Title: UTRN – Utrophin, Canis lupus [J9P1H1]

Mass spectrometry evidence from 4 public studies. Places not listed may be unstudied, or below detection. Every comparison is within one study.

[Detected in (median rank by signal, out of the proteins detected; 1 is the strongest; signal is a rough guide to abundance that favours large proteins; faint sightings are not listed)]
mammary tumor	#360 of 2000 (1 study)
endothelial colony-forming cells	#690 of 7200 (1 study)
MDCK cells (Canis lupus familiaris with Influenza A virus)	#710 of 1300 (1 study)
SI-6 cells (Canis lupus familiaris with Influenza A virus)	#770 of 1300 (1 study)

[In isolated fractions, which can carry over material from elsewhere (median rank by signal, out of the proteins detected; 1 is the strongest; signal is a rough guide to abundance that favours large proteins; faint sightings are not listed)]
dog uterine stromal cells, extracellular vesicles	#560 of 2200 (1 study)